== Homo sapiens TLR8 – Toll-like receptor 8 ==

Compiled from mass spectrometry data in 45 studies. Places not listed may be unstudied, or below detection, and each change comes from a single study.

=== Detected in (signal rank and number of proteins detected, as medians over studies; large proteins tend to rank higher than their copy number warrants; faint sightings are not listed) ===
monocytes (Homo sapiens with Zika virus) — no. 930 of 2800 (1 study)
circulating osteoprogenitor cells — no. 1200 of 2900 (1 study)
monocyte-derived macrophages — no. 1500 of 5000 (6 studies, 580 to 1900)
macrophages — no. 1400 of 3600 (2 studies, 740 to 2000)
monocytes — no. 1400 of 2900 (2 studies, 880 to 1900)
pleura — no. 2000 of 5500 (1 study)
intermediate monocytes — no. 1900 of 4100 (1 study)
blood neutrophils — no. 1800 of 4000 (7 studies, 1600 to 2800)
iPSC-derived macrophages — no. 2900 of 7200 (2 studies, 2900 to 3000)
AML blasts — no. 2600 of 5800 (2 studies, 2300 to 3000)
bronchoalveolar lavage fluid — no. 2400 of 4600 (1 study)
synovial membrane — no. 3000 of 7000 (1 study)
iPSC-derived microglia — no. 3100 of 6700 (2 studies, 2500 to 3600)
neutrophils — no. 2500 of 4100 (2 studies, 2100 to 2800)
peripheral blood mononuclear cells — no. 3100 of 6300 (3 studies, 1700 to 4200)
pelvis bone marrow — no. 3100 of 5500 (1 study)
vertebra bone marrow — no. 3100 of 5400 (1 study)
peripheral blood leukemia cells — no. 3400 of 5600 (2 studies, 3300 to 3400)
peripheral blood AML blasts — no. 3600 of 5500 (1 study)
vertebra — no. 3900 of 5700 (1 study)
microglia — no. 4500 of 7200 (1 study)

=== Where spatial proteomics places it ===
nucleus (UniProt gives endosome membrane) — NCI-H1975 cells, NCI-H2009 cells

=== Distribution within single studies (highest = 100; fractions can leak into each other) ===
Kupffer cells 100

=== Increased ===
colon tumour vs non-tumour mucosa [extracellular vesicles isolated from the interstitium of human colon tissue]: 5.2× (n=10)
IFNγ plus LPS (48 h) vs untreated [macrophages differentiated from human induced pluripotent stem cells]: 5.5× (n=3)
IFNγ plus LPS vs IL-4 (48 h) [macrophages differentiated from human induced pluripotent stem cells]: 5.9× (n=3)
1000 nM PTN vs untreated [human iPSC-derived microglia-like cells]: 2.2× (n=4)
interferon gamma (M1 polarisation) vs M-CSF-only control [surface proteins of human monocyte-derived macrophages differentiated in culture from CD14+ blood monocytes]: 1.6× (n=2)
M1 polarization (LPS + IFN-gamma) vs M2 polarization (IL-4 + IL-13) [in vitro polarized macrophages derived from blood monocytes of healthy donors]: 1.7× (n=3)
CAF-induced MDSC vs immature dendritic cells [monocyte-derived myeloid cells from healthy human blood donors]: 2.5× (n=3)
LPS + IFNγ (48 h) vs PBS control [PMA-differentiated human THP-1 macrophages]: 13× (n=4)
M1-like polarization (IFN-gamma + LPS) vs M0 macrophages [PMA-differentiated human THP-1 macrophages]: 1.9× (n=3)

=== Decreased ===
M2 macrophages vs monocytes [monocyte-derived myeloid cells from healthy human blood donors vs monocytes from healthy human blood donors]: 2.1× (n=3)

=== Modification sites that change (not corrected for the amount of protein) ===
S298 phosphorylation (Q9NR97): 10% serum (10 min) vs untreated [human cardiac myocytes (HCM) in culture]: 24× lower (n=4)